Slc25a40, Mitochondrial glutathione transporter SLC25A40, Rattus norvegicus

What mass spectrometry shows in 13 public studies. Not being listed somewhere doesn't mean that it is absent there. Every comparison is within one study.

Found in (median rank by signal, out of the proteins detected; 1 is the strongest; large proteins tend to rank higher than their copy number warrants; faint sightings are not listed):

  kidney tubules: #2300 of 5900 (1 study)
  liver: #2800 of 5200 (2 studies, 1500 to 4200)
  glomerulus: #3100 of 6200 (1 study)
  spinal cord: #3200 of 5500 (2 studies, 3000 to 3400)
  heart: #3900 of 6500 (2 studies, 3800 to 4100)
  frontal cortex: #4000 of 6700 (1 study)
  INS-1E cells: #5600 of 10000 (1 study)
  kidney: #4900 of 7600 (2 studies, 4500 to 5200)
  hippocampus: #5500 of 8500 (2 studies, 5100 to 5800)

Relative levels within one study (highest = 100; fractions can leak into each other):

  fractions of INS-1E cells: membranes 100, whole 35, nucleus 23, cytoplasm 7

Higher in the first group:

  3 days of differentiation vs undifferentiated myoblasts [membrane-enriched fraction of rat L6 myoblast cell line differentiated into myotubes]: 1.3× (n=3)
  7-day myotubes vs undifferentiated myoblasts [membrane-enriched fraction of rat L6 myoblast cell line differentiated into myotubes]: 1.3× (n=3)

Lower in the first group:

  Tbx18 transduction vs GFP transduction [neonatal rat ventricular myocytes in culture]: 1.3× (n=5)

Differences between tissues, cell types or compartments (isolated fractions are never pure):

  cytoplasm vs total lysate [Rattus norvegicus INS-1E cells]: 4.9× lower (n=3)
  membrane fraction vs total lysate [Rattus norvegicus INS-1E cells]: 2.3× higher (n=3)